M6pr Cation-dependent mannose-6-phosphate receptor in Mus musculus [P24668] (entries 1 to 200 of 401)

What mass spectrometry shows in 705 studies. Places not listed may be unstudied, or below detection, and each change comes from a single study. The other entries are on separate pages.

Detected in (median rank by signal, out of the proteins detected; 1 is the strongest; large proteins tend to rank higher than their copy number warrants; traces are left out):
* mast cells — #140 of 6600 (1 study)
* J774A.1 cells — #180 of 3200 (2 studies, 130 to 220)
* spinal cord macrophages — #330 of 8400 (1 study)
* liver-recruited macrophages — #300 of 4600 (1 study)
* cultured microglia — #450 of 7000 (1 study)
* splenic red pulp macrophages — #440 of 6400 (1 study)
* N9 microglia — #440 of 6300 (1 study)
* pancreatic cancer cells — #480 of 7100 (1 study)
* gonadal white adipose tissue — #190 of 1000 (1 study)
* forebrain excitatory neurons — #400 of 4700 (1 study)
* RAW264.7 cells — #460 of 5100 (4 studies, 280 to 590)
* kidney glomerulus — #610 of 8800 (1 study)
* cortical GFP-negative cells — #440 of 3900 (2 studies, 400 to 480)
* nucleus pulposus — #460 of 4300 (1 study)
* femur — #560 of 6200 (1 study)
* peritoneal macrophages — #590 of 6800 (1 study)
* activated CD4+ T cells — #500 of 4600 (2 studies, 300 to 690)
* kidney tubules — #580 of 6100 (2 studies, 160 to 1000)
* brain endothelial cells — #420 of 3100 (7 studies, 290 to 990)
* bone marrow-derived macrophages (Mus musculus with Mycobacterium avium) — #350 of 2100 (1 study)
* microglia — #570 of 5600 (10 studies, middle half 420 to 700)
* BV-2 cells — #600 of 6000 (5 studies, 460 to 1300)
* J774A.1 cells (Mus musculus with Mycobacterium smegmatis) — #160 of 430 (1 study)
* marginal zone B cells — #560 of 4900 (1 study)
* MH22a cells — #630 of 6300 (1 study)
* splenic marginal zone B cells — #560 of 4900 (1 study)
* BMA3.1A7 cells — #600 of 5500 (1 study)
* alveolar macrophages — #510 of 4000 (1 study)
* bone marrow-derived dendritic cells — #430 of 2900 (2 studies, 200 to 670)
* osteoclasts — #470 of 3400 (1 study)
* MutuDC cells — #690 of 6400 (1 study)
* IMG microglial cells — #760 of 7700 (2 studies, 550 to 960)
* naive CD4+ T cells — #540 of 3800 (3 studies, 440 to 1100)
* bone marrow inflammatory monocytes — #710 of 6700 (1 study)
* superior mesenteric artery — #430 of 2400 (1 study)
* gonadal white adipocytes — #770 of 7600 (1 study)
* pelvis — #700 of 6100 (1 study)
* forearm bone — #730 of 6400 (1 study)
* Hoxb8 progenitor cells — #640 of 4800 (1 study)
* bone marrow-derived macrophages — #560 of 3600 (13 studies, middle half 410 to 690)
* Hoxb8-derived neutrophils — #590 of 3900 (1 study)
* cancer-associated fibroblasts — #720 of 5500 (1 study)
* macrophages — #720 of 5500 (2 studies, 640 to 800)
* peritoneal mast cells — #670 of 4700 (1 study)
* subcutaneous white adipose tissue — #770 of 6100 (3 studies, 630 to 1300)
* monocytic MDSCs — #440 of 1900 (1 study)
* thoracic aorta — #920 of 7900 (1 study)
* γδT17 cells — #820 of 6100 (1 study)
* hematopoietic progenitor cells — #870 of 6600 (1 study)
* epididymal white adipose tissue — #840 of 6200 (3 studies, 760 to 2000)
* lineage-negative bone marrow cells — #680 of 4000 (1 study)
* back skin dermis — #470 of 1900 (1 study)
* leukemia stem cells — #850 of 6100 (2 studies, 700 to 1000)
* tendon — #660 of 3600 (1 study)
* renal proximal tubule cells — #510 of 2000 (1 study)
* subcutaneous adipose tissue — #890 of 6200 (2 studies, 830 to 960)
* activated splenocytes — #810 of 5000 (1 study)
* spleen B cells — #880 of 5900 (2 studies, 790 to 980)
* immortalized bone marrow-derived macrophages — #770 of 4400 (5 studies, 620 to 830)
* pulmonary artery smooth muscle cells — #550 of 2200 (1 study)
* intestine — #920 of 6000 (4 studies, 570 to 990)
* visceral adipose tissue — #940 of 6300 (2 studies, 760 to 1100)
* Y1 cells — #690 of 3400 (1 study)
* muscle stem cells — #910 of 5900 (2 studies, 750 to 1100)
* liver sinusoidal endothelial cells — #970 of 6500 (1 study)
* bone marrow-derived dendritic cells (Mus musculus with Murine coronavirus) — #610 of 2600 (1 study)
* dorsal root ganglion — #1100 of 7900 (3 studies, 990 to 1100)
* glomerular endothelial cells — #770 of 4000 (1 study)
* Hepa 1-6 cells — #950 of 6100 (2 studies, 810 to 1100)
* spleen — #960 of 6100 (13 studies, middle half 760 to 1300)
* pancreatic islets — #940 of 5700 (6 studies, 760 to 2000)
* calvaria — #850 of 4600 (1 study)
* tenocytes — #1000 of 6200 (1 study)
* bone marrow — #1000 of 6200 (3 studies, 570 to 1200)
* jejunum — #950 of 5400 (3 studies, 770 to 2200)
* GT1-7 cells — #790 of 3700 (1 study)
* natural killer cells — #880 of 4600 (2 studies, 420 to 1300)
* bone marrow monocytes — #840 of 4100 (1 study)
* small intestine epithelium — #870 of 4200 (2 studies, 820 to 920)
* granulosa cells — #760 of 3200 (1 study)
* AML cells — #1000 of 5600 (1 study)
* circle of Willis — #860 of 4000 (1 study)
* Pfa1 cells — #870 of 4100 (1 study)
* paw skin — #1100 of 6900 (2 studies, 920 to 1400)
* sublingual gland — #870 of 3900 (1 study)
* stomach — #1200 of 7700 (3 studies, 1200 to 2000)
* CD8+ T cells — #1200 of 6500 (14 studies, middle half 1000 to 1600)
* peritoneal exudate cells — #980 of 4700 (1 study)
* colon epithelium (Mus musculus with Citrobacter rodentium) — #1100 of 6300 (1 study)
* Hoxb8-FL cells — #740 of 2600 (1 study)
* cortical astrocytes — #1200 of 6500 (1 study)
* AML12 cells — #930 of 4100 (3 studies, 800 to 1400)
* hepatocytes — #1200 of 6600 (3 studies, 550 to 1700)
* intestinal epithelial cells — #1300 of 7300 (1 study)
* E0771 cells — #1200 of 6000 (1 study)
* Neuro-2a cells — #1300 of 6900 (3 studies, 610 to 1500)
* C2C12 cells — #1200 of 6100 (2 studies, 1100 to 1300)
* Ba/F3 cells — #1100 of 4900 (3 studies, 990 to 1200)
* T-cell blasts — #990 of 4100 (1 study)
* cerebral microvessels — #740 of 2300 (1 study)
* lung — #1100 of 5400 (20 studies, middle half 780 to 1600)
* thymus — #1400 of 7800 (3 studies, 1300 to 2700)
* preosteoclasts — #1200 of 5600 (1 study)
* mesangial cells — #940 of 3500 (1 study)
* gastric epithelial cells — #1100 of 4400 (1 study)
* ovary — #1300 of 6900 (2 studies, 1200 to 1500)
* ear dermis — #720 of 2000 (1 study)
* pancreatic epithelial cells — #1200 of 5400 (1 study)
* sciatic nerve — #1300 of 6400 (5 studies, 1300 to 2300)
* pancreatic cancer organoids — #1200 of 5100 (1 study)
* cortical cultures — #1100 of 4200 (1 study)
* T cells — #1300 of 6100 (3 studies, 1200 to 2400)
* Th17 cells — #1100 of 4600 (2 studies, 1000 to 1200)
* adipose tissue — #1400 of 6500 (1 study)
* blood progenitor cells — #1600 of 8300 (1 study)
* pluripotent stem cells — #1400 of 7000 (1 study)
* intestinal organoids — #1200 of 4600 (3 studies, 1100 to 2300)
* spleen T cells — #1000 of 3300 (1 study)
* immortalized macrophages — #1000 of 3400 (2 studies, 940 to 1100)
* Hoxb8-derived macrophages — #1200 of 5100 (2 studies, 920 to 1600)
* CD4+ T cells — #1500 of 7100 (7 studies, 600 to 2400)
* cytotoxic T cells — #1400 of 6600 (5 studies, 900 to 1600)
* cortical cultures (Mus musculus with Human alphaherpesvirus 1) — #1100 of 4100 (1 study)
* gonadal adipose tissue — #1400 of 6400 (1 study)
* reticulocytes — #790 of 2000 (1 study)
* blood basophils — #1100 of 3700 (1 study)
* EpH4 cells — #750 of 1800 (1 study)
* astrocytes — #1500 of 6800 (2 studies, 1400 to 1600)
* B cells — #1400 of 6000 (3 studies, 740 to 2600)
* lung adenocarcinoma cells — #1400 of 5500 (1 study)
* 3T3-L1 adipocytes — #1000 of 3000 (1 study)
* primary myoblasts — #1300 of 5000 (2 studies)
* kidney — #1300 of 5100 (25 studies, middle half 1100 to 1600)
* hepatoma cells — #1700 of 8600 (1 study)
* colon epithelial cells — #1300 of 4700 (5 studies, 770 to 1700)
* activated B cells — #1700 of 7800 (2 studies, 1200 to 2100)
* naive CD8+ T cells — #1300 of 4700 (2 studies, 1000 to 1600)
* primary hepatocytes — #1300 of 4900 (2 studies, 820 to 1800)
* submandibular gland — #1200 of 3900 (1 study)
* skeletal muscle endothelial cells — #540 of 810 (1 study)
* embryonic fibroblasts — #1300 of 4800 (26 studies, middle half 1000 to 2000)
* intestinal crypts — #1200 of 3800 (2 studies, 270 to 2100)
* spermatogonia — #1500 of 5900 (2 studies, 1400 to 1600)
* glomerulus — #1400 of 5100 (4 studies, 390 to 2900)
* lung tumor — #1400 of 5000 (2 studies, 1100 to 1700)
* hippocampal CA pyramidal cell layer — #1200 of 3800 (1 study)
* heart left ventricle — #1400 of 5000 (3 studies, 530 to 1800)
* calvarial osteoblasts — #1400 of 4800 (1 study)
* mIMCD-3 cells — #1400 of 5100 (2 studies, 1300 to 1600)
* testis — #1600 of 6600 (6 studies, 1400 to 2600)
* lung neutrophils — #1300 of 4000 (2 studies, 1200 to 1300)
* posterior presomitic mesoderm — #1700 of 7400 (1 study)
* cerebral cortex — #1500 of 5600 (12 studies, middle half 1400 to 2200)
* podocytes — #1500 of 5500 (2 studies, 590 to 2400)
* NIH-3T3 cells — #1400 of 4900 (7 studies, 980 to 1800)
* middle cerebral artery — #670 of 1100 (1 study)
* spermatocytes — #1700 of 7000 (1 study)
* bEnd.3 cells — #1500 of 5300 (2 studies)
* thalamus — #1900 of 8800 (1 study)
* brown adipose tissue — #1400 of 4600 (9 studies, middle half 1100 to 1500)
* lymph node fibroblastic reticular cells — #1100 of 2800 (1 study)
* pericytes — #1500 of 5000 (1 study)
* cardiomyocytes — #1500 of 5500 (1 study)
* C2C12 myotubes — #1300 of 3700 (4 studies, 970 to 2600)
* trachea — #750 of 1300 (1 study)
* intestinal crypt (Paneth cell-enriched) — #670 of 1000 (1 study)
* small cell lung cancer cells — #1600 of 5700 (1 study)
* colon — #1300 of 3400 (11 studies, middle half 900 to 1700)
* ML-1 cells — #1800 of 7000 (1 study)
* MPC3 cells — #1100 of 2500 (1 study)
* brainstem — #1500 of 5000 (2 studies, 1100 to 2000)
* kidney medullary cells — #1400 of 4200 (1 study)
* NSC-34 cells — #1800 of 6300 (1 study)
* spinal cord — #1300 of 3500 (3 studies, 1200 to 1600)
* distal colon — #1700 of 6000 (1 study)
* liver endothelial cells — #1400 of 4100 (1 study)
* bone marrow pro/pre-B cells — #1500 of 4200 (1 study)
* embryo — #1700 of 5700 (1 study)
* muscle-tendon junction — #1300 of 3400 (1 study)
* dentate gyrus granule cell layer — #1400 of 3700 (1 study)
* liver — #1600 of 4800 (81 studies, middle half 1400 to 2000)
* MEF cells — #1600 of 5100 (1 study)
* anterior presomitic mesoderm — #2000 of 7500 (1 study)
* nucleus accumbens — #1400 of 3500 (2 studies, 730 to 2000)
* small intestine — #1800 of 6000 (2 studies, 1500 to 2100)
* pancreas — #2000 of 7400 (2 studies)
* proximal colon — #1800 of 5900 (1 study)
* neural stem cells — #1500 of 4000 (3 studies, 1500 to 2700)
* skin fibroblasts — #1700 of 5400 (1 study)
* cultured hippocampal neurons — #1600 of 4400 (1 study)
* fibroblasts — #1900 of 6400 (2 studies, 1600 to 2200)
* cortex — #1800 of 5400 (2 studies, 1700 to 1800)
* spinal cord neural stem cells — #1800 of 5400 (1 study)
* B16 cells — #1800 of 5600 (1 study)
* embryonic stem cells — #1700 of 5000 (24 studies, middle half 1200 to 2000)
* Pfa1 embryonic fibroblasts — #1100 of 1900 (1 study)
* bone marrow neutrophils — #1500 of 3700 (4 studies, 450 to 1700)
* muscle — #1500 of 3500 (1 study)
* skin — #1300 of 2700 (3 studies, 1300 to 1500)
* NCU10K cells — #1500 of 3600 (1 study)